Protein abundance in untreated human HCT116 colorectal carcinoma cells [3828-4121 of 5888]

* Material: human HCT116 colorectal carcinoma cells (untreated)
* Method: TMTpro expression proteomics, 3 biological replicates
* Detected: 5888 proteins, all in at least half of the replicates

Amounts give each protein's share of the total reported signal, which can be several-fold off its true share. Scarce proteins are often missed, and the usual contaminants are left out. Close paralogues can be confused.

{"Gene": "CDCA7L", "Abundance (ppm)": 15}
{"Gene": "DAP", "Abundance (ppm)": 15}
{"Gene": "PCID2", "Abundance (ppm)": 15}
{"Gene": "RBIS", "Abundance (ppm)": 15}
{"Gene": "PPM1F", "Abundance (ppm)": 15}
{"Gene": "RBM5", "Abundance (ppm)": 15}
{"Gene": "GLRX2", "Abundance (ppm)": 15}
{"Gene": "NMRAL1", "Abundance (ppm)": 15}
{"Gene": "SMG8", "Abundance (ppm)": 15}
{"Gene": "SNX27", "Abundance (ppm)": 15}
{"Gene": "PBRM1", "Abundance (ppm)": 15}
{"Gene": "FHIP2A", "Abundance (ppm)": 15}
{"Gene": "BUB1", "Abundance (ppm)": 15}
{"Gene": "INTS14", "Abundance (ppm)": 15}
{"Gene": "JUND", "Abundance (ppm)": 15}
{"Gene": "PPP3CB", "Abundance (ppm)": 15}
{"Gene": "PEX5", "Abundance (ppm)": 15}
{"Gene": "NAXD", "Abundance (ppm)": 15}
{"Gene": "BSDC1", "Abundance (ppm)": 15}
{"Gene": "HLCS", "Abundance (ppm)": 15}
{"Gene": "TERF2", "Abundance (ppm)": 15}
{"Gene": "GCC1", "Abundance (ppm)": 15}
{"Gene": "S100A9", "Abundance (ppm)": 15}
{"Gene": "NFAT5", "Abundance (ppm)": 15}
{"Gene": "DNAJB12", "Abundance (ppm)": 15}
{"Gene": "NANP", "Abundance (ppm)": 15}
{"Gene": "EFNB2", "Abundance (ppm)": 15}
{"Gene": "NGDN", "Abundance (ppm)": 15}
{"Gene": "VWA8", "Abundance (ppm)": 15}
{"Gene": "CAAP1", "Abundance (ppm)": 15}
{"Gene": "GNA11", "Abundance (ppm)": 15}
{"Gene": "BNIP2", "Abundance (ppm)": 15}
{"Gene": "NELFCD", "Abundance (ppm)": 15}
{"Gene": "SEPTIN3", "Abundance (ppm)": 15}
{"Gene": "MAPRE2", "Abundance (ppm)": 15}
{"Gene": "BCL9", "Abundance (ppm)": 15}
{"Gene": "QSER1", "Abundance (ppm)": 15}
{"Gene": "RELCH", "Abundance (ppm)": 15}
{"Gene": "PHIP", "Abundance (ppm)": 15}
{"Gene": "KBTBD6", "Abundance (ppm)": 15}
{"Gene": "ATG13", "Abundance (ppm)": 15}
{"Gene": "GTPBP3", "Abundance (ppm)": 15}
{"Gene": "NHSL3", "Abundance (ppm)": 15}
{"Gene": "RCL1", "Abundance (ppm)": 15}
{"Gene": "LLGL1", "Abundance (ppm)": 15}
{"Gene": "FAIM", "Abundance (ppm)": 15}
{"Gene": "NOL12", "Abundance (ppm)": 15}
{"Gene": "WASHC2A", "Abundance (ppm)": 15}
{"Gene": "MAPK13", "Abundance (ppm)": 15}
{"Gene": "CTDP1", "Abundance (ppm)": 15}
{"Gene": "PCTP", "Abundance (ppm)": 14}
{"Gene": "GSKIP", "Abundance (ppm)": 14}
{"Gene": "RRP7A", "Abundance (ppm)": 14}
{"Gene": "RDH11", "Abundance (ppm)": 14}
{"Gene": "CIBAR1", "Abundance (ppm)": 14}
{"Gene": "CSNK1D", "Abundance (ppm)": 14}
{"Gene": "SASS6", "Abundance (ppm)": 14}
{"Gene": "TSEN34", "Abundance (ppm)": 14}
{"Gene": "MT1L", "Abundance (ppm)": 14}
{"Gene": "FNBP1", "Abundance (ppm)": 14}
{"Gene": "TOR1AIP2", "Abundance (ppm)": 14}
{"Gene": "PCCA", "Abundance (ppm)": 14}
{"Gene": "MRPL16", "Abundance (ppm)": 14}
{"Gene": "IMPACT", "Abundance (ppm)": 14}
{"Gene": "IFT74", "Abundance (ppm)": 14}
{"Gene": "STX18", "Abundance (ppm)": 14}
{"Gene": "SDC1", "Abundance (ppm)": 14}
{"Gene": "PLCG2", "Abundance (ppm)": 14}
{"Gene": "MLF2", "Abundance (ppm)": 14}
{"Gene": "PDCD2", "Abundance (ppm)": 14}
{"Gene": "UTRN", "Abundance (ppm)": 14}
{"Gene": "GATB", "Abundance (ppm)": 14}
{"Gene": "CNOT2", "Abundance (ppm)": 14}
{"Gene": "PIK3R4", "Abundance (ppm)": 14}
{"Gene": "HSP90AA2P", "Abundance (ppm)": 14}
{"Gene": "TRMU", "Abundance (ppm)": 14}
{"Gene": "NDUFB4", "Abundance (ppm)": 14}
{"Gene": "GUK1", "Abundance (ppm)": 14}
{"Gene": "DNAJC15", "Abundance (ppm)": 14}
{"Gene": "RBBP8", "Abundance (ppm)": 14}
{"Gene": "MSTO1", "Abundance (ppm)": 14}
{"Gene": "PGRMC2", "Abundance (ppm)": 14}
{"Gene": "TCF7L2", "Abundance (ppm)": 14}
{"Gene": "AKT1", "Abundance (ppm)": 14}
{"Gene": "CLN5", "Abundance (ppm)": 14}
{"Gene": "RPS6KA5", "Abundance (ppm)": 14}
{"Gene": "SHROOM3", "Abundance (ppm)": 14}
{"Gene": "RAB9A", "Abundance (ppm)": 14}
{"Gene": "LIN9", "Abundance (ppm)": 14}
{"Gene": "POLD3", "Abundance (ppm)": 14}
{"Gene": "CHUK", "Abundance (ppm)": 14}
{"Gene": "FDX2", "Abundance (ppm)": 14}
{"Gene": "AGO3", "Abundance (ppm)": 14}
{"Gene": "ATF7", "Abundance (ppm)": 14}
{"Gene": "ACTR5", "Abundance (ppm)": 14}
{"Gene": "ERAL1", "Abundance (ppm)": 14}
{"Gene": "HERC4", "Abundance (ppm)": 14}
{"Gene": "SPC24", "Abundance (ppm)": 14}
{"Gene": "KBTBD4", "Abundance (ppm)": 14}
{"Gene": "TRMT5", "Abundance (ppm)": 14}
{"Gene": "IFIT5", "Abundance (ppm)": 14}
{"Gene": "USP13", "Abundance (ppm)": 14}
{"Gene": "EEF2K", "Abundance (ppm)": 14}
{"Gene": "MMADHC", "Abundance (ppm)": 14}
{"Gene": "PPP2R5A", "Abundance (ppm)": 14}
{"Gene": "VPS16", "Abundance (ppm)": 14}
{"Gene": "THEM4", "Abundance (ppm)": 14}
{"Gene": "CAVIN3", "Abundance (ppm)": 14}
{"Gene": "SSH3", "Abundance (ppm)": 14}
{"Gene": "BUD13", "Abundance (ppm)": 14}
{"Gene": "AKAP11", "Abundance (ppm)": 14}
{"Gene": "MRPL14", "Abundance (ppm)": 14}
{"Gene": "ZNF845", "Abundance (ppm)": 14}
{"Gene": "NCOA5", "Abundance (ppm)": 14}
{"Gene": "MICB", "Abundance (ppm)": 14}
{"Gene": "SPDL1", "Abundance (ppm)": 14}
{"Gene": "MOCS3", "Abundance (ppm)": 14}
{"Gene": "NAA30", "Abundance (ppm)": 14}
{"Gene": "PMM1", "Abundance (ppm)": 14}
{"Gene": "ZW10", "Abundance (ppm)": 14}
{"Gene": "ERF", "Abundance (ppm)": 14}
{"Gene": "PRIM2", "Abundance (ppm)": 14}
{"Gene": "IGBP1C", "Abundance (ppm)": 14}
{"Gene": "GTSE1", "Abundance (ppm)": 14}
{"Gene": "SH2D4A", "Abundance (ppm)": 14}
{"Gene": "MAOB", "Abundance (ppm)": 14}
{"Gene": "BCAS3", "Abundance (ppm)": 14}
{"Gene": "MRPL42", "Abundance (ppm)": 14}
{"Gene": "AP1M2", "Abundance (ppm)": 14}
{"Gene": "LIMD2", "Abundance (ppm)": 14}
{"Gene": "RSBN1", "Abundance (ppm)": 14}
{"Gene": "YEATS4", "Abundance (ppm)": 14}
{"Gene": "HEMK2", "Abundance (ppm)": 14}
{"Gene": "RAPGEF2", "Abundance (ppm)": 14}
{"Gene": "PARS2", "Abundance (ppm)": 13}
{"Gene": "OBI1", "Abundance (ppm)": 13}
{"Gene": "TJAP1", "Abundance (ppm)": 13}
{"Gene": "PNO1", "Abundance (ppm)": 13}
{"Gene": "SNX7", "Abundance (ppm)": 13}
{"Gene": "KIF2A", "Abundance (ppm)": 13}
{"Gene": "UBXN4", "Abundance (ppm)": 13}
{"Gene": "ACSS2", "Abundance (ppm)": 13}
{"Gene": "TRMT13", "Abundance (ppm)": 13}
{"Gene": "MAGEA3", "Abundance (ppm)": 13}
{"Gene": "HLA-B", "Abundance (ppm)": 13}
{"Gene": "CEP76", "Abundance (ppm)": 13}
{"Gene": "RAI1", "Abundance (ppm)": 13}
{"Gene": "RBM15", "Abundance (ppm)": 13}
{"Gene": "ABT1", "Abundance (ppm)": 13}
{"Gene": "CHAC2", "Abundance (ppm)": 13}
{"Gene": "CA8", "Abundance (ppm)": 13}
{"Gene": "BAG1", "Abundance (ppm)": 13}
{"Gene": "FCF1", "Abundance (ppm)": 13}
{"Gene": "SQOR", "Abundance (ppm)": 13}
{"Gene": "RFX1", "Abundance (ppm)": 13}
{"Gene": "SAP30", "Abundance (ppm)": 13}
{"Gene": "HUS1", "Abundance (ppm)": 13}
{"Gene": "TANC1", "Abundance (ppm)": 13}
{"Gene": "GUF1", "Abundance (ppm)": 13}
{"Gene": "CUX1", "Abundance (ppm)": 13}
{"Gene": "SLC38A2", "Abundance (ppm)": 13}
{"Gene": "IRS1", "Abundance (ppm)": 13}
{"Gene": "KIAA2013", "Abundance (ppm)": 13}
{"Gene": "WRN", "Abundance (ppm)": 13}
{"Gene": "CHCHD6", "Abundance (ppm)": 13}
{"Gene": "NECTIN2", "Abundance (ppm)": 13}
{"Gene": "DCAF11", "Abundance (ppm)": 13}
{"Gene": "RAB22A", "Abundance (ppm)": 13}
{"Gene": "TRIM21", "Abundance (ppm)": 13}
{"Gene": "C17orf75", "Abundance (ppm)": 13}
{"Gene": "MFN2", "Abundance (ppm)": 13}
{"Gene": "SAC3D1", "Abundance (ppm)": 13}
{"Gene": "PHKB", "Abundance (ppm)": 13}
{"Gene": "OFD1", "Abundance (ppm)": 13}
{"Gene": "ARMC8", "Abundance (ppm)": 13}
{"Gene": "AMPD3", "Abundance (ppm)": 13}
{"Gene": "MRPL3", "Abundance (ppm)": 13}
{"Gene": "HAUS6", "Abundance (ppm)": 13}
{"Gene": "MAIP1", "Abundance (ppm)": 13}
{"Gene": "UXT", "Abundance (ppm)": 13}
{"Gene": "PRPF39", "Abundance (ppm)": 13}
{"Gene": "CGGBP1", "Abundance (ppm)": 13}
{"Gene": "CRYL1", "Abundance (ppm)": 13}
{"Gene": "CNOT7", "Abundance (ppm)": 13}
{"Gene": "ACSF3", "Abundance (ppm)": 13}
{"Gene": "DDX31", "Abundance (ppm)": 13}
{"Gene": "HPF1", "Abundance (ppm)": 13}
{"Gene": "PHF23", "Abundance (ppm)": 13}
{"Gene": "ACAD8", "Abundance (ppm)": 13}
{"Gene": "NUDT16L1", "Abundance (ppm)": 13}
{"Gene": "EPB41L1", "Abundance (ppm)": 13}
{"Gene": "CDC42BPA", "Abundance (ppm)": 13}
{"Gene": "EMC2", "Abundance (ppm)": 13}
{"Gene": "TDRD3", "Abundance (ppm)": 13}
{"Gene": "RING1", "Abundance (ppm)": 13}
{"Gene": "ANKRD50", "Abundance (ppm)": 13}
{"Gene": "PON2", "Abundance (ppm)": 13}
{"Gene": "LAMP2", "Abundance (ppm)": 13}
{"Gene": "PHRF1", "Abundance (ppm)": 13}
{"Gene": "MAD2L1BP", "Abundance (ppm)": 12}
{"Gene": "SNUPN", "Abundance (ppm)": 12}
{"Gene": "FKBPL", "Abundance (ppm)": 12}
{"Gene": "RER1", "Abundance (ppm)": 12}
{"Gene": "GCH1", "Abundance (ppm)": 12}
{"Gene": "GOLPH3L", "Abundance (ppm)": 12}
{"Gene": "HECTD3", "Abundance (ppm)": 12}
{"Gene": "FBXL18", "Abundance (ppm)": 12}
{"Gene": "KDM4B", "Abundance (ppm)": 12}
{"Gene": "ZWILCH", "Abundance (ppm)": 12}
{"Gene": "GINS1", "Abundance (ppm)": 12}
{"Gene": "CPT2", "Abundance (ppm)": 12}
{"Gene": "NARS2", "Abundance (ppm)": 12}
{"Gene": "TONSL", "Abundance (ppm)": 12}
{"Gene": "SPEN", "Abundance (ppm)": 12}
{"Gene": "ZMIZ2", "Abundance (ppm)": 12}
{"Gene": "TMTC3", "Abundance (ppm)": 12}
{"Gene": "PRR11", "Abundance (ppm)": 12}
{"Gene": "UTP20", "Abundance (ppm)": 12}
{"Gene": "DPH6", "Abundance (ppm)": 12}
{"Gene": "PUS1", "Abundance (ppm)": 12}
{"Gene": "RALB", "Abundance (ppm)": 12}
{"Gene": "ZFAND2B", "Abundance (ppm)": 12}
{"Gene": "POLR3K", "Abundance (ppm)": 12}
{"Gene": "PIK3C3", "Abundance (ppm)": 12}
{"Gene": "VPS11", "Abundance (ppm)": 12}
{"Gene": "PJA2", "Abundance (ppm)": 12}
{"Gene": "INTS1", "Abundance (ppm)": 12}
{"Gene": "SELENOF", "Abundance (ppm)": 12}
{"Gene": "EMD", "Abundance (ppm)": 12}
{"Gene": "C4orf33", "Abundance (ppm)": 12}
{"Gene": "TFIP11", "Abundance (ppm)": 12}
{"Gene": "IQGAP3", "Abundance (ppm)": 12}
{"Gene": "RBMS2", "Abundance (ppm)": 12}
{"Gene": "PIMREG", "Abundance (ppm)": 12}
{"Gene": "PSTPIP2", "Abundance (ppm)": 12}
{"Gene": "USF2", "Abundance (ppm)": 12}
{"Gene": "BIRC2", "Abundance (ppm)": 12}
{"Gene": "ILRUN", "Abundance (ppm)": 12}
{"Gene": "SMC5", "Abundance (ppm)": 12}
{"Gene": "TRIM47", "Abundance (ppm)": 12}
{"Gene": "RABGAP1", "Abundance (ppm)": 12}
{"Gene": "IKBIP", "Abundance (ppm)": 12}
{"Gene": "PRKAR1B", "Abundance (ppm)": 12}
{"Gene": "GID4", "Abundance (ppm)": 12}
{"Gene": "CAND2", "Abundance (ppm)": 12}
{"Gene": "UNC119", "Abundance (ppm)": 12}
{"Gene": "OTULIN", "Abundance (ppm)": 12}
{"Gene": "FPGT", "Abundance (ppm)": 12}
{"Gene": "GRPEL2", "Abundance (ppm)": 12}
{"Gene": "METTL13", "Abundance (ppm)": 12}
{"Gene": "BCKDK", "Abundance (ppm)": 12}
{"Gene": "ZBTB11", "Abundance (ppm)": 12}
{"Gene": "NAA35", "Abundance (ppm)": 12}
{"Gene": "RNASEH2B", "Abundance (ppm)": 12}
{"Gene": "ANAPC13", "Abundance (ppm)": 12}
{"Gene": "SPAST", "Abundance (ppm)": 12}
{"Gene": "HID1", "Abundance (ppm)": 12}
{"Gene": "SETDB1", "Abundance (ppm)": 12}
{"Gene": "SUMF1", "Abundance (ppm)": 12}
{"Gene": "VTI1B", "Abundance (ppm)": 12}
{"Gene": "SHKBP1", "Abundance (ppm)": 12}
{"Gene": "SMOX", "Abundance (ppm)": 12}
{"Gene": "SRC", "Abundance (ppm)": 12}
{"Gene": "SLC4A2", "Abundance (ppm)": 12}
{"Gene": "DDHD2", "Abundance (ppm)": 12}
{"Gene": "MRPL18", "Abundance (ppm)": 12}
{"Gene": "KIF13A", "Abundance (ppm)": 12}
{"Gene": "TBL2", "Abundance (ppm)": 12}
{"Gene": "NDUFA6", "Abundance (ppm)": 12}
{"Gene": "FANCG", "Abundance (ppm)": 12}
{"Gene": "NDUFB9", "Abundance (ppm)": 12}
{"Gene": "RHOF", "Abundance (ppm)": 12}
{"Gene": "STIM2", "Abundance (ppm)": 12}
{"Gene": "MICU1", "Abundance (ppm)": 12}
{"Gene": "DAXX", "Abundance (ppm)": 12}
{"Gene": "ELL", "Abundance (ppm)": 12}
{"Gene": "DSCC1", "Abundance (ppm)": 12}
{"Gene": "CACTIN", "Abundance (ppm)": 12}
{"Gene": "LYRM4", "Abundance (ppm)": 12}
{"Gene": "BET1L", "Abundance (ppm)": 12}
{"Gene": "ARHGEF18", "Abundance (ppm)": 12}
{"Gene": "F3", "Abundance (ppm)": 12}
{"Gene": "EIF2AK1", "Abundance (ppm)": 12}
{"Gene": "VAMP7", "Abundance (ppm)": 12}
{"Gene": "DCAF16", "Abundance (ppm)": 12}
{"Gene": "THAP12", "Abundance (ppm)": 11}
{"Gene": "INTS8", "Abundance (ppm)": 11}
{"Gene": "HLA-A", "Abundance (ppm)": 11}
{"Gene": "ASDURF", "Abundance (ppm)": 11}
{"Gene": "OCRL", "Abundance (ppm)": 11}
{"Gene": "CRCP", "Abundance (ppm)": 11}
{"Gene": "JMY", "Abundance (ppm)": 11}
{"Gene": "ELP5", "Abundance (ppm)": 11}
{"Gene": "QKI", "Abundance (ppm)": 11}